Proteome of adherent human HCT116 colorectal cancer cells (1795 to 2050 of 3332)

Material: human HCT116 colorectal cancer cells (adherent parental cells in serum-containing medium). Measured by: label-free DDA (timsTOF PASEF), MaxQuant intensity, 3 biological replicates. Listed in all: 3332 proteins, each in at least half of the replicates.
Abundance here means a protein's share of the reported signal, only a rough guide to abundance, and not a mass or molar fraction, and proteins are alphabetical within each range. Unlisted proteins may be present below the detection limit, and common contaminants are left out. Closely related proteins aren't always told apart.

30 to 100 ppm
gene_name	name
AAAS	Aladin
AARSD1	Alanyl-tRNA editing protein Aarsd1
ABCF2	ATP-binding cassette sub-family F member 2
ACAA1	3-ketoacyl-CoA thiolase, peroxisomal
ACADM	Medium-chain specific acyl-CoA dehydrogenase, mitochondrial
ACSL4	Long-chain-fatty-acid--CoA ligase 4
ACSS2	Acetyl-coenzyme A synthetase, cytoplasmic
ACTL6A	Actin-like protein 6A
ACYP1	Acylphosphatase-1
ADAM10	Disintegrin and metalloproteinase domain-containing protein 10
AGFG1	Arf-GAP domain and FG repeat-containing protein 1
AKAP8L	A-kinase anchor protein 8-like
AKT1/AKT3/AKT2	RAC-alpha serine/threonine-protein kinase
ALCAM	CD166 antigen
ALDH3A2	Aldehyde dehydrogenase family 3 member A2
AMPD2	AMP deaminase 2
ANKFY1	Rabankyrin-5
AP1G1	AP-1 complex subunit gamma-1
AP3B1	AP-3 complex subunit beta-1
AP3S1	AP-3 complex subunit sigma-1
AQR	RNA helicase aquarius
ARF4	ADP-ribosylation factor 4
ARFGAP1	ADP-ribosylation factor GTPase-activating protein 1
ARHGAP12	Rho GTPase-activating protein 12
ARHGEF7	Rho guanine nucleotide exchange factor 7
ARL1	ADP-ribosylation factor-like protein 1
ARL8A	ADP-ribosylation factor-like protein 8A
ARMT1	Damage-control phosphatase ARMT1
ASMTL	Probable bifunctional dTTP/UTP pyrophosphatase/methyltransferase protein
ATAD3B	ATPase family AAA domain-containing protein 3B
ATOX1	Copper transport protein ATOX1
ATP5MF	ATP synthase F(0) complex subunit f, mitochondrial
ATP6V0D1	V-type proton ATPase subunit d 1
ATP6V1C1	V-type proton ATPase subunit C 1
BCAT2	Branched-chain-amino-acid aminotransferase, mitochondrial
BLVRA	Biliverdin reductase A
BRD2	Bromodomain-containing protein 2
BRK1	Protein BRICK1
BUD23	18S rRNA (guanine-N(7))-methyltransferase
CASP8	Caspase-8
CCNT1	Cyclin-T1
CD2BP2	CD2 antigen cytoplasmic tail-binding protein 2
CDC27	Cell division cycle protein 27 homolog
CDK5RAP3	CDK5 regulatory subunit-associated protein 3
CERS2	Ceramide synthase 2
CHMP5	Charged multivesicular body protein 5
CIAO2B	Cytosolic iron-sulfur assembly component 2B
COPS7B	COP9 signalosome complex subunit 7b
COPZ1	Coatomer subunit zeta-1
CORO1C	Coronin-1C
CRNKL1	Crooked neck-like protein 1
CTR9	RNA polymerase-associated protein CTR9 homolog
CTSD	Cathepsin D
CYB5B	Cytochrome b5 type B
CYFIP1	Cytoplasmic FMR1-interacting protein 1
DARS2	Aspartate--tRNA ligase, mitochondrial
DBNL	Drebrin-like protein
DCP1A	mRNA-decapping enzyme 1A
DCPS	m7GpppX diphosphatase
DDX31	ATP-dependent DNA helicase DDX31
DGLUCY	D-glutamate cyclase, mitochondrial
DHFR	Dihydrofolate reductase
DIABLO	Diablo IAP-binding mitochondrial protein
DNAJC5	DnaJ homolog subfamily C member 5
DNMBP	Dynamin-binding protein
DOCK7	Dedicator of cytokinesis protein 7
DST	Dystonin
DYNLT1	Dynein light chain Tctex-type 1
ECPAS	Proteasome adapter and scaffold protein ECM29
EIF2AK4	eIF-2-alpha kinase GCN2
ELP2	Elongator complex protein 2
ELP3	Elongator complex protein 3
ENSA	Alpha-endosulfine
EPS15L1	Epidermal growth factor receptor substrate 15-like 1
EPS8	Epidermal growth factor receptor kinase substrate 8
ERLIN2	Erlin-2
ERP44	Endoplasmic reticulum resident protein 44
ESF1	ESF1 homolog
ETHE1	Persulfide dioxygenase ETHE1, mitochondrial
EXOSC1	Exosome complex component CSL4
EXOSC4	Exosome complex component RRP41
EXOSC5	Exosome complex component RRP46
EXOSC8	Exosome complex component RRP43
FAM98A	Protein FAM98A
FKBP1A	Peptidyl-prolyl cis-trans isomerase FKBP1A
GALNT7	N-acetylgalactosaminyltransferase 7
GGH	Gamma-glutamyl hydrolase
GIGYF2	GRB10-interacting GYF protein 2
GIPC1	PDZ domain-containing protein GIPC1
GLMN	Glomulin
GLRX3	Glutaredoxin-3
GMPR2	GMP reductase 2
GNA11	Guanine nucleotide-binding protein subunit alpha-11
GNA13	Guanine nucleotide-binding protein subunit alpha-13
GOLGB1	Golgin subfamily B member 1
GPT2	Alanine aminotransferase 2
GSK3A	Glycogen synthase kinase-3 alpha
GSTK1	Glutathione S-transferase kappa 1
GTF3C1	General transcription factor 3C polypeptide 1
GTF3C5	General transcription factor 3C polypeptide 5
GYG1	Glycogenin-1
HDGFL2	Hepatoma-derived growth factor-related protein 2
HEBP1	Heme-binding protein 1
HEBP2	Heme-binding protein 2
HEXB	Beta-hexosaminidase subunit beta
HK2	Hexokinase-2
HMGA2	High mobility group protein HMGI-C
HNRNPH3	Heterogeneous nuclear ribonucleoprotein H3
HSDL2	Hydroxysteroid dehydrogenase-like protein 2
IDH3G	Isocitrate dehydrogenase [NAD] subunit gamma, mitochondrial
IMPA1	Inositol monophosphatase 1
INTS14	Integrator complex subunit 14
IRF2BPL	Probable E3 ubiquitin-protein ligase IRF2BPL
ITPR3	Inositol 1,4,5-trisphosphate-gated calcium channel ITPR3
KIF2A	Kinesin-like protein KIF2A
KIFBP	KIF-binding protein
KLC1	Kinesin light chain 1
KLC2	Kinesin light chain 2
KPNA1	Importin subunit alpha-5
LAMTOR5	Ragulator complex protein LAMTOR5
LANCL2	LanC-like protein 2
LGALS3BP	Galectin-3-binding protein
LPP	Lipoma-preferred partner
LSM12	Protein LSM12
LSM3	U6 snRNA-associated Sm-like protein LSm3
LSR	Lipolysis-stimulated lipoprotein receptor
LTV1	Protein LTV1 homolog
LZIC	Protein LZIC
MAP2K1	Dual specificity mitogen-activated protein kinase kinase 1
MAP2K4	Dual specificity mitogen-activated protein kinase kinase 4
MARCHF5	E3 ubiquitin-protein ligase MARCHF5
MFN2	Mitofusin-2
MGST1	Microsomal glutathione S-transferase 1
MPP7	MAGUK p55 subfamily member 7
MRPL37	Large ribosomal subunit protein mL37
MRPL38	Large ribosomal subunit protein mL38
MRPL4	Large ribosomal subunit protein uL4m
MRPL45	Large ribosomal subunit protein mL45
MRPL49	Large ribosomal subunit protein mL49
MRPS30	Large ribosomal subunit protein mL65
MRPS35	Small ribosomal subunit protein mS35
MRPS7	Small ribosomal subunit protein uS7m
MRRF	Ribosome-recycling factor, mitochondrial
NAPA	Alpha-soluble NSF attachment protein
NCAPD2	Condensin complex subunit 1
NDUFA11	NADH dehydrogenase [ubiquinone] 1 alpha subcomplex subunit 11
NDUFB10	NADH dehydrogenase [ubiquinone] 1 beta subcomplex subunit 10
NEK9	Serine/threonine-protein kinase Nek9
NFS1	Cysteine desulfurase
NHLRC2	NHL repeat-containing protein 2
NMI	N-myc-interactor
NOB1	RNA-binding protein NOB1
NOL6	Nucleolar protein 6
NUDT1	Oxidized purine nucleoside triphosphate hydrolase
NUP107	Nuclear pore complex protein Nup107
NUP188	Nucleoporin NUP188
NUP214	Nuclear pore complex protein Nup214
NUP35	Nucleoporin NUP35
NUP58	Nucleoporin p58/p45
OTUB1	Ubiquitin thioesterase OTUB1
PAF1	RNA polymerase II-associated factor 1 homolog
PALS2	Protein PALS2
PARN	Poly(A)-specific ribonuclease PARN
PAWR	PRKC apoptosis WT1 regulator protein
PAXX	Protein PAXX
PBK	Lymphokine-activated killer T-cell-originated protein kinase
PCBD1	Pterin-4-alpha-carbinolamine dehydratase
PCYOX1	Prenylcysteine oxidase 1
PDHX	Pyruvate dehydrogenase protein X component, mitochondrial
PDS5B	Sister chromatid cohesion protein PDS5 homolog B
PEX14	Peroxisomal membrane protein PEX14
PGP	Glycerol-3-phosphate phosphatase
PKN2	Serine/threonine-protein kinase N2
PLAA	Phospholipase A-2-activating protein
POLD1	DNA polymerase delta catalytic subunit
POLR1B	DNA-directed RNA polymerase I subunit RPA2
POLRMT	DNA-directed RNA polymerase, mitochondrial
POMP	Proteasome maturation protein
POP1	Ribonucleases P/MRP protein subunit POP1
PPME1	Protein phosphatase methylesterase 1
PPP1R13L	RelA-associated inhibitor
PQBP1	Polyglutamine-binding protein 1
PRDX4	Peroxiredoxin-4
PRKACB	cAMP-dependent protein kinase catalytic subunit beta
PRKRA	Interferon-inducible double-stranded RNA-dependent protein kinase activator A
PRPSAP2	Phosphoribosyl pyrophosphate synthase-associated protein 2
PSMD14	26S proteasome non-ATPase regulatory subunit 14
PTMS	Parathymosin
PYM1	Partner of Y14 and mago
QTRT2	Queuine tRNA-ribosyltransferase accessory subunit 2
RALB	Ras-related protein Ral-B
RBP7	Retinoid-binding protein 7
RCOR1	REST corepressor 1
RIDA	2-iminobutanoate/2-iminopropanoate deaminase
RMDN1	Regulator of microtubule dynamics protein 1
RNF40	E3 ubiquitin-protein ligase BRE1B
RPF1	Ribosome production factor 1
RTKN	Rhotekin
SCAMP2	Secretory carrier-associated membrane protein 2
SCP2	Sterol carrier protein 2
SDCBP	Syntenin-1
SEC24B	Protein transport protein Sec24B
SEPTIN10	Septin-10
SEPTIN8	Septin-8
SETD7	Histone-lysine N-methyltransferase SETD7
SH3BP1/BARGIN	SH3 domain-binding protein 1
SHMT1	Serine hydroxymethyltransferase, cytosolic
SIN3A	Paired amphipathic helix protein Sin3a
SLC16A3	Monocarboxylate transporter 4
SLC39A14	Metal cation symporter ZIP14
SLK	STE20-like serine/threonine-protein kinase
SMAD2/SMAD3	Mothers against decapentaplegic homolog 2
SMARCB1	SWI/SNF-related matrix-associated actin-dependent regulator of chromatin subfamily B member 1
SNRPN/SNRPB	Small nuclear ribonucleoprotein-associated protein N
SNX1	Sorting nexin-1
SNX6	Sorting nexin-6
SPATS2	Spermatogenesis-associated serine-rich protein 2
SPATS2L	SPATS2-like protein
SRI	Sorcin
SRSF10	Serine/arginine-rich splicing factor 10
SRSF4	Serine/arginine-rich splicing factor 4
STAG2	Cohesin subunit SA-2
STK39	STE20/SPS1-related proline-alanine-rich protein kinase
STT3A	Dolichyl-diphosphooligosaccharide--protein glycosyltransferase subunit STT3A
STX12	Syntaxin-12
STXBP1	Syntaxin-binding protein 1
SUN1	SUN domain-containing protein 1
SWAP70	Switch-associated protein 70
TBL2	Transducin beta-like protein 2
TCF7L2	Transcription factor 7-like 2
THOC3	THO complex subunit 3
TIMM9	Mitochondrial import inner membrane translocase subunit Tim9
TJP1	Tight junction protein 1
TMEM214	Transmembrane protein 214
TMEM43	Transmembrane protein 43
TMSB15C/TMSB15B/TMSB15A	Thymosin beta-15C
TNKS1BP1	182 kDa tankyrase-1-binding protein
TPD52L1	Tumor protein D53
TRMT1L	tRNA (guanine(27)-N(2))-dimethyltransferase
TSC22D1	TSC22 domain family protein 1
TUBB6	Tubulin beta-6 chain
UBE2H	Ubiquitin-conjugating enzyme E2 H
UBQLN2	Ubiquilin-2
UBXN4	UBX domain-containing protein 4
UCHL3	Ubiquitin carboxyl-terminal hydrolase isozyme L3
UFL1	E3 UFM1-protein ligase 1
UQCRQ	Cytochrome b-c1 complex subunit 8
USP19	Ubiquitin carboxyl-terminal hydrolase 19
UTP6	U3 small nucleolar RNA-associated protein 6 homolog
VPS13C	Intermembrane lipid transfer protein VPS13C
VRK1	Serine/threonine-protein kinase VRK1
YTHDF1	YTH domain-containing family protein 1
ZMPSTE24	CAAX prenyl protease 1 homolog
ZNF207	BUB3-interacting and GLEBS motif-containing protein ZNF207
ZNF512	Zinc finger protein 512
ZNF638	Zinc finger protein 638